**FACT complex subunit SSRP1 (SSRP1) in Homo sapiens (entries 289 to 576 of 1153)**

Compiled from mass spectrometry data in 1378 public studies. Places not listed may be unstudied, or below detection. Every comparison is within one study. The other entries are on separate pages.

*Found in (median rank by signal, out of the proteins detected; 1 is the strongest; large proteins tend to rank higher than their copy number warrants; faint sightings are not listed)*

WPMY-1 cells; rank 450 of 3100 (1 study)
HepG2 cells; rank 620 of 5800 (21 studies, middle half 560 to 770)
MOLM-13 cells; rank 570 of 4800 (4 studies, 350 to 920)
imBMEP-A cells; rank 480 of 3500 (1 study)
low-grade serous ovarian carcinoma cell lines; rank 610 of 5500 (1 study)
pericytes (Homo sapiens with Severe acute respiratory syndrome coronavirus 2); rank 660 of 6500 (1 study)
Panc-1 cells; rank 610 of 5600 (8 studies, middle half 560 to 700)
hematopoietic stem cells; rank 480 of 3500 (1 study)
SiHa cells (Homo sapiens with Human papillomavirus type 16); rank 520 of 3900 (1 study)
breast cell lines; rank 400 of 2300 (1 study)
GAMG cells; rank 700 of 7000 (2 studies, 640 to 750)
THP-1 cells; rank 560 of 4400 (20 studies, middle half 400 to 680)
cholangiocytes; rank 720 of 7500 (1 study)
PL45 cells; rank 420 of 2500 (1 study)
HFFF2 cells (Homo sapiens with Human betaherpesvirus 5); rank 700 of 6800 (1 study)
K562 cells; rank 650 of 5900 (23 studies, middle half 530 to 910)
Kasumi-1 cells; rank 570 of 4500 (3 studies, 570 to 2500)
testis; rank 530 of 3900 (2 studies, 140 to 920)
HK-2 cells (Homo sapiens with Severe acute respiratory syndrome coronavirus 2); rank 560 of 4300 (1 study)
ERα-CALUX cells; rank 590 of 4700 (1 study)
HEL cells; rank 640 of 5500 (1 study)
Calu-3 cells; rank 740 of 7400 (2 studies, 540 to 950)
ChiPS4 cells; rank 540 of 3900 (1 study)
iPSC-derived dopaminergic neurons; rank 810 of 8800 (1 study)
fibroblasts (Homo sapiens with human cytomegalovirus); rank 710 of 6600 (1 study)
MCF7 and T47D cells; rank 750 of 7400 (1 study)
urothelial tumor cells; rank 530 of 3700 (1 study)
H9 embryonic stem cells; rank 590 of 4600 (1 study)
MDA-MB-231 cells; rank 560 of 4200 (39 studies, middle half 330 to 740)
RPE1 cells; rank 480 of 3000 (5 studies, 360 to 810)
QBI-293 cells; rank 730 of 7000 (1 study)
HPNE cells; rank 620 of 4900 (1 study)
A431/CCKBR cells; rank 520 of 3500 (1 study)
HMEC-1 cells; rank 510 of 3300 (1 study)
A549-ACE2 cells (Homo sapiens with Severe acute respiratory syndrome coronavirus 2); rank 660 of 5700 (3 studies, 380 to 1300)
mobilized peripheral blood CD34+ cells; rank 800 of 8300 (1 study)
UPMM3 cells; rank 500 of 3200 (1 study)
451Lu cells; rank 550 of 4000 (1 study)
NCI-H23 cells; rank 650 of 5400 (2 studies, 450 to 850)
liver sinusoidal endothelial cells; rank 730 of 6800 (1 study)
WM239A cells; rank 750 of 7200 (1 study)
A549-ACE2 cells (Homo sapiens with Severe acute respiratory syndrome-related coronavirus); rank 670 of 5700 (1 study)
PL-21 cells; rank 680 of 5700 (1 study)
JSQ-3 cells; rank 510 of 3300 (1 study)
H460 cells; rank 620 of 4800 (2 studies, 580 to 660)
kidney organoids; rank 560 of 3800 (2 studies, 440 to 680)
SiHa cells; rank 340 of 1400 (1 study)
BEAS-2B cells; rank 450 of 2500 (3 studies, 400 to 490)
pluripotent stem cell-derived neurons; rank 580 of 4100 (1 study)
HPAF-II cells; rank 560 of 3800 (2 studies, 540 to 590)
MEG-01 cells; rank 780 of 7300 (2 studies, 390 to 1200)
CD4+ CAR-T cells; rank 660 of 5100 (1 study)
HSC-6 cells; rank 520 of 3200 (1 study)
HT-1080 cells; rank 650 of 5000 (5 studies, 380 to 820)
A549-ACE2 cells; rank 690 of 5700 (3 studies, 380 to 1200)
MKN cells; rank 440 of 2200 (1 study)
143B cells; rank 620 of 4500 (1 study)
astrocytes (Homo sapiens with Human immunodeficiency virus 1 with Severe acute respiratory syndrome coronavirus 2); rank 700 of 5600 (1 study)
SCC61 cells; rank 540 of 3300 (1 study)
fibroblasts (Homo sapiens with Murine respirovirus); rank 800 of 7300 (1 study)
memory T cells; rank 700 of 5500 (1 study)
podocytes; rank 490 of 2700 (2 studies, 420 to 560)
MCF10A cells; rank 640 of 4500 (10 studies, middle half 510 to 700)
dermal microvascular endothelial cells; rank 780 of 6700 (2 studies, 380 to 1200)
PC-3 cells; rank 690 of 5200 (9 studies, middle half 430 to 760)
HFFF-TERT fibroblasts (Homo sapiens with Human betaherpesvirus 5); rank 800 of 7000 (2 studies, 600 to 1000)
activated CD4+ T cells; rank 560 of 3400 (1 study)
HPDE cells; rank 480 of 2500 (1 study)
TT cells; rank 870 of 8100 (1 study)
lymphoma cell lines; rank 920 of 9100 (1 study)
LM3 cells; rank 700 of 5300 (1 study)
NUGC cells; rank 460 of 2200 (1 study)
A431 cells; rank 760 of 6200 (4 studies, 400 to 1100)
leukemic stem/progenitor cells; rank 850 of 7800 (1 study)
H4 cells; rank 690 of 5100 (1 study)
LS174T cells; rank 660 of 4700 (2 studies, 540 to 790)
AC16 cells (Homo sapiens with Severe acute respiratory syndrome coronavirus 2); rank 640 of 4400 (1 study)
RH36 cells; rank 630 of 4300 (1 study)
T cells; rank 610 of 3900 (6 studies, 320 to 1200)
MCF7 cells; rank 630 of 4100 (38 studies, middle half 490 to 920)
thymus; rank 540 of 3100 (1 study)
LS180 cells; rank 1000 of 11000 (1 study)
Huh7 cells (Homo sapiens with Severe acute respiratory syndrome coronavirus 2); rank 750 of 5900 (2 studies, 700 to 810)
regulatory T cells; rank 550 of 3100 (1 study)
HBEC3-KT cells; rank 670 of 4600 (1 study)
glioblastoma cells; rank 700 of 5000 (6 studies, 270 to 1400)
CD34+ hematopoietic stem/progenitor cells; rank 830 of 7000 (1 study)
N/TERT keratinocytes; rank 690 of 4700 (1 study)
C1R cells; rank 480 of 2200 (1 study)
U-87 MG cells; rank 720 of 5200 (4 studies, 570 to 1700)
neural stem cells; rank 920 of 8400 (2 studies, 530 to 1300)
iPSC-derived retinal pigment epithelium; rank 880 of 7600 (1 study)
mesangial cells; rank 850 of 6800 (1 study)
HPAC cells; rank 500 of 2400 (3 studies, 490 to 570)
brain microvascular endothelial cells; rank 720 of 4900 (5 studies, 550 to 790)
Burkitt lymphoma tumor; rank 720 of 4900 (1 study)
medial ganglionic eminence; rank 290 of 760 (1 study)
fibroblasts; rank 790 of 5700 (6 studies, 480 to 1000)
CD3+ T cells; rank 580 of 3100 (1 study)
Ewing sarcoma cells; rank 900 of 7300 (1 study)
HaCaT cells; rank 510 of 2300 (10 studies, middle half 410 to 670)
SK-N-BE(2)-C cells; rank 730 of 4700 (1 study)
A-498 cells; rank 780 of 5300 (2 studies, 730 to 830)
skin tumor; rank 860 of 6500 (1 study)
CFPAC-1 cells; rank 500 of 2200 (2 studies, 400 to 610)
SKM-1 cells; rank 830 of 6000 (1 study)
induced regulatory T cells; rank 640 of 3500 (1 study)
NCI-H1568 cells; rank 910 of 7200 (1 study)
Ishikawa cells; rank 790 of 5400 (2 studies, 270 to 1300)
U251 cells; rank 800 of 5400 (3 studies, 570 to 1400)
SK-HEP-1 cells; rank 660 of 3600 (1 study)
SUIT-2 cells; rank 520 of 2300 (2 studies, 440 to 600)
Ramos cells; rank 730 of 4500 (5 studies, 350 to 1000)
UMRC-2 cells; rank 540 of 2400 (1 study)
SW1463 cells; rank 1000 of 8600 (1 study)
Caki-2 cells; rank 630 of 3300 (1 study)
osteoblasts; rank 920 of 7100 (1 study)
Caki-1 cells; rank 580 of 2800 (2 studies, 530 to 630)
UPMM2 cells; rank 600 of 3000 (1 study)
HK-2 cells; rank 750 of 4600 (2 studies, 660 to 850)
HUVEC; rank 880 of 6300 (6 studies, 600 to 1400)
vertebra bone marrow; rank 820 of 5400 (1 study)
SUIT-2.028 cells; rank 460 of 1700 (1 study)
low-density neutrophils; rank 640 of 3200 (1 study)
astrocytes (Homo sapiens with Severe acute respiratory syndrome coronavirus 2); rank 840 of 5600 (1 study)
epithelial cells; rank 600 of 2900 (1 study)
chronic lymphocytic leukemia cells; rank 690 of 3800 (3 studies, 500 to 880)
Capan-2 cells; rank 550 of 2400 (3 studies, 520 to 640)
tumor; rank 890 of 6200 (1 study)
pelvis; rank 830 of 5400 (1 study)
SK-MEL-239 cells; rank 780 of 4700 (1 study)
conventional CD4+ T cells; rank 620 of 3000 (1 study)
SK-MEL-28 cells; rank 950 of 7000 (2 studies, 920 to 980)
ARPE-19 cells; rank 930 of 6600 (2 studies, 860 to 990)
2102Ep cells; rank 650 of 3200 (1 study)
BT12 cells; rank 560 of 2400 (1 study)
THP-1 macrophages; rank 790 of 4800 (9 studies, middle half 640 to 1200)
neuroepithelial stem cells; rank 650 of 3200 (1 study)
jejunal enteroids; rank 940 of 6700 (1 study)
cortical neurons; rank 530 of 2200 (1 study)
pancreatic duct-like organoids; rank 830 of 5200 (2 studies, 640 to 1000)
NCI-H838 cells; rank 650 of 3100 (1 study)
EBC-1 cells; rank 820 of 5000 (2 studies, 750 to 880)
colon organoids; rank 670 of 3300 (3 studies, 670 to 1400)
HFFF2 cells; rank 960 of 6700 (1 study)
BT40 cells; rank 800 of 4600 (1 study)
OCI cells; rank 630 of 2900 (1 study)
induced neurons; rank 910 of 5900 (5 studies, 110 to 1300)
SK-OV-3 cells; rank 740 of 3900 (5 studies, 510 to 1100)
iPSC-derived microglia; rank 980 of 6700 (2 studies, 840 to 1100)
H1975 cells; rank 660 of 3000 (1 study)
pelvis bone marrow; rank 890 of 5500 (1 study)
BeWo b30 cells; rank 770 of 4000 (1 study)
adipose-derived stem cells; rank 680 of 3100 (1 study)
peripheral blood mononuclear cells; rank 950 of 5900 (5 studies, 910 to 1900)
RMG-1 cells; rank 620 of 2500 (1 study)
OMM2.5 cells; rank 720 of 3400 (1 study)
lentoid bodies; rank 1200 of 8700 (1 study)
BE(2)-C cells; rank 920 of 5400 (2 studies, 680 to 1200)
cancer-associated fibroblasts; rank 1000 of 6700 (2 studies)
mammary xenograft tumor (Homo sapiens with Mus musculus); rank 1100 of 8100 (1 study)
ovarian carcinoma; rank 840 of 4400 (1 study)
CHME3 cells; rank 780 of 3800 (1 study)
endothelial cells; rank 650 of 2700 (2 studies, 550 to 760)
luminal progenitor cells; rank 970 of 5800 (1 study)
LN-18 cells; rank 600 of 2300 (1 study)
iPSC-derived skeletal muscle cells; rank 440 of 1200 (1 study)
OE33 cells; rank 870 of 4600 (2 studies, 270 to 1500)
skull bone marrow; rank 840 of 4300 (1 study)
OE19 cells; rank 730 of 3200 (1 study)
bone marrow leukemic blasts; rank 600 of 2200 (1 study)
Huh7 xenograft tumor (Homo sapiens with Mus musculus); rank 860 of 4400 (1 study)
kidney tubular epithelial cells; rank 1200 of 9200 (1 study)
intermediate monocytes; rank 840 of 4100 (1 study)
HFF-1 cells (Homo sapiens with Human betaherpesvirus 5); rank 940 of 5100 (1 study)
frontal lobe; rank 720 of 3000 (1 study)
T47D cells; rank 870 of 4300 (8 studies, middle half 710 to 1000)
amniotic fluid cells; rank 700 of 2700 (1 study)
AMO-1 cells; rank 840 of 3900 (2 studies, 770 to 920)
HMy2.C1R cells; rank 1200 of 7700 (1 study)
LNCaP cells; rank 950 of 5000 (8 studies, middle half 650 to 1100)
ovarian tumor; rank 1200 of 7300 (3 studies, 830 to 3200)
NCI-H1650 cells; rank 780 of 3300 (1 study)
HFF-1 cells; rank 930 of 4700 (4 studies, 720 to 1300)
patient-derived glioblastoma cells; rank 860 of 4100 (1 study)
trophoblast stem cells; rank 980 of 5200 (2 studies, 630 to 1300)
lateral ganglionic eminence; rank 380 of 770 (1 study)
MRC-5 cells; rank 930 of 4700 (2 studies, 470 to 1400)
trophectoderm stem cells; rank 750 of 3000 (1 study)
H226 cells; rank 770 of 3100 (1 study)
pancreas; rank 1000 of 5400 (4 studies, 880 to 2300)
gingival fibroblasts (Homo sapiens with Human alphaherpesvirus 1); rank 990 of 5200 (1 study)
BT-20 cells; rank 1100 of 6000 (2 studies, 800 to 1300)
blastocyst; rank 1000 of 5800 (1 study)
hTERT-BJ-5ta fibroblasts; rank 670 of 2300 (1 study)
H4 neuroglioma cells; rank 810 of 3500 (1 study)
THP-1 macrophages (Homo sapiens with Vaccinia virus); rank 1200 of 7200 (1 study)
brainstem organoids; rank 760 of 3000 (1 study)
MDA-MB-415 cells; rank 890 of 4000 (1 study)
breast; rank 1100 of 5900 (3 studies, 630 to 3400)
tonsil; rank 990 of 5000 (1 study)
MCF7-TR cells; rank 500 of 1300 (1 study)
iPSC-derived cortical neurons; rank 1000 of 5500 (2 studies, 440 to 1600)
craniopharyngioma; rank 840 of 3600 (1 study)
bone marrow plasma cells; rank 990 of 4900 (2 studies, 880 to 1100)
K029A cells; rank 1100 of 6600 (1 study)
differentiated neurons; rank 800 of 3200 (1 study)
AML cells; rank 1100 of 5800 (4 studies, 430 to 1600)
bone marrow; rank 880 of 3800 (2 studies, 760 to 1000)
ECRF24 cells; rank 820 of 3300 (1 study)
teratoma; rank 830 of 3400 (1 study)
choroid plexus organoids; rank 1100 of 6300 (1 study)
vertebra; rank 1100 of 5700 (1 study)
AGS cells; rank 1000 of 5300 (3 studies, 500 to 1200)
HLE-B3 cells; rank 980 of 4600 (1 study)
HCC1937 cells; rank 920 of 4100 (1 study)
exocrine pancreas; rank 1100 of 5800 (2 studies, 1000 to 1100)
Hs 766T cells; rank 710 of 2400 (2 studies, 660 to 760)
umbilical cord blood; rank 680 of 2200 (1 study)
brain organoids (Homo sapiens with Oropouche virus); rank 1000 of 5200 (1 study)
HEK293A cells; rank 960 of 4400 (1 study)
umbilical vein endothelial cells; rank 950 of 4100 (6 studies, 660 to 1900)
3D bone model; rank 860 of 3300 (1 study)
placenta barrier model; rank 1200 of 7000 (1 study)
esophagus; rank 1000 of 4600 (4 studies, 680 to 1700)
RT-112 cells; rank 750 of 2600 (2 studies, 340 to 1200)
MUTZ-3 cells; rank 960 of 4200 (1 study)
MFM223 and MDA-MB-231 cells; rank 1200 of 6900 (1 study)
dentate gyrus; rank 1000 of 4900 (1 study)
Caco-2 cells; rank 1000 of 4500 (7 studies, 390 to 2100)
HFE145 cells; rank 740 of 2400 (1 study)
retinal pigment epithelium; rank 1300 of 7100 (1 study)
Huh7 cells (Homo sapiens with Dengue virus); rank 640 of 1800 (1 study)
H1944 cells; rank 780 of 2700 (1 study)
iPSC-derived astrocytes; rank 1200 of 6800 (4 studies, 1200 to 1900)
spleen; rank 860 of 3200 (1 study)
brain endothelial cells; rank 1400 of 8500 (1 study)
transplanted colon organoids; rank 1100 of 4700 (1 study)
iPSC-derived cardiomyocytes; rank 1100 of 4600 (8 studies, middle half 510 to 1600)
gastric tumor tissue; rank 600 of 1500 (1 study)
cerebellar white matter; rank 470 of 890 (1 study)
intestinal epithelial cell monolayers; rank 1200 of 5500 (1 study)
AsPC-1 cells; rank 990 of 4000 (3 studies, 720 to 1000)
MDA-MB-436 cells; rank 640 of 1600 (1 study)
astrocytes; rank 990 of 4000 (3 studies, 230 to 1000)
786-O cells; rank 690 of 1900 (2 studies, 640 to 730)
iPSC-derived endothelial cells; rank 1300 of 6700 (1 study)
pancreatic islets; rank 1200 of 5800 (2 studies, 1100 to 1400)
intrahepatic cholangiocarcinoma cell lines; rank 820 of 2700 (1 study)
HSMM-C3 cells; rank 1000 of 4100 (1 study)
striatum; rank 460 of 840 (1 study)
cerebellar cortex; rank 450 of 790 (1 study)
Huh7 cells (Homo sapiens with Zika virus); rank 680 of 1800 (1 study)
pancreatic tumor epithelium; rank 910 of 3200 (1 study)
AML blasts; rank 1200 of 5800 (2 studies, 470 to 2000)
pleura; rank 1200 of 5500 (1 study)
MRC-5 cells (Homo sapiens with Simian adenovirus Y25 with Severe acute respiratory syndrome coronavirus 2); rank 1300 of 5900 (1 study)
Tig120 fibroblasts; rank 970 of 3500 (1 study)
stem cell-derived cardiomyocyte aggregates; rank 1000 of 4000 (1 study)
patient-derived tumoroids; rank 1400 of 6600 (1 study)
colorectal adenoma; rank 1200 of 5200 (2 studies, 1100 to 1300)
breast tumor; rank 1100 of 4400 (6 studies, 690 to 1500)
limbal epithelial stem cells; rank 1100 of 4100 (1 study)
iPSC-derived cardioids; rank 1100 of 4600 (1 study)
KGN cells; rank 1100 of 4100 (3 studies, 650 to 1500)
pancreatic neuroendocrine neoplasm; rank 1400 of 7000 (1 study)
MO3.13 cells; rank 710 of 1700 (3 studies, 260 to 990)
liver metastasis; rank 1400 of 7000 (1 study)
naive B cells; rank 990 of 3300 (2 studies, 700 to 1300)
SNU-387 cells; rank 1400 of 6300 (2 studies, 1100 to 1600)
prostate cancer organoids; rank 1500 of 7100 (1 study)
dorsal subventricular zone; rank 480 of 770 (1 study)
skeletal muscle organoids; rank 530 of 920 (1 study)
Huh1 cells; rank 1300 of 5900 (2 studies, 620 to 2100)
dermal fibroblasts; rank 1300 of 5700 (8 studies, middle half 1100 to 1800)
metastatic pancreatic ductal adenocarcinoma tumor; rank 1500 of 7000 (1 study)
IMR-90 cells; rank 1500 of 7500 (1 study)
differentiated SH-SY5Y cells; rank 640 of 1300 (1 study)
bone marrow mesenchymal stem cells; rank 1100 of 4000 (3 studies, 740 to 1200)
CuFi-5 cells; rank 1100 of 3700 (1 study)
endothelial colony forming cells; rank 1600 of 8300 (1 study)
bone marrow mesenchymal progenitor cells; rank 1000 of 3500 (1 study)
RCC4 cells; rank 1400 of 6300 (1 study)
VCaP cells; rank 1400 of 6300 (2 studies, 590 to 2200)
THP-1 cells (Homo sapiens with Mycobacterium marinum); rank 980 of 3100 (1 study)
KM12 cells; rank 1300 of 5500 (2 studies, 200 to 2400)
NLF cells; rank 1100 of 3600 (1 study)
HFF-1 cells (Homo sapiens with Monkeypox virus); rank 990 of 3000 (1 study)